**ZEAMMB73_Zm00001d048690 (Carboxypeptidase) in Zea mays**

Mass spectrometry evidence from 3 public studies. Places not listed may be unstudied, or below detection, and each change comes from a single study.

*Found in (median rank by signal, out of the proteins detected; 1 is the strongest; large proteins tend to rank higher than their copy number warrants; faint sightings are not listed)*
root — rank 1100 of 3700 (2 studies, 900 to 1400)
leaf — rank 1100 of 1700 (1 study)

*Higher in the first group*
drought (40% field capacity) vs ambient moisture (80% field capacity), both with autoclaved inoculum — roots of greenhouse-grown maize plants inoculated with Andropogon virginicus soil rhizobiota — 2.3× (n=3)

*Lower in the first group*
water stress vs well-watered — leaves of drought-sensitive popcorn inbred line L61 (Zea mays var. everta) — 2.4× (n=3)